**Zea mays LOC541850 – Glutathione S-transferase GSTU6 [B6T033]**

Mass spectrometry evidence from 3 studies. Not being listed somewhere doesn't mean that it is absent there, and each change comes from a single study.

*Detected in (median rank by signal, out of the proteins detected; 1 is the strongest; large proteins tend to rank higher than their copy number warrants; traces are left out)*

root — #1100 of 3700 (2 studies, 670 to 1600)

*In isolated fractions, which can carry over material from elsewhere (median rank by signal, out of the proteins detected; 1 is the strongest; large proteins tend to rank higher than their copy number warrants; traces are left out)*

root apoplast, apoplastic fluid — #220 of 1200 (1 study)

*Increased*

roots of greenhouse-grown maize plants inoculated with Andropogon virginicus soil rhizobiota | drought (40% field capacity) vs ambient moisture (80% field capacity), both with autoclaved inoculum | 2.9-fold (n=3)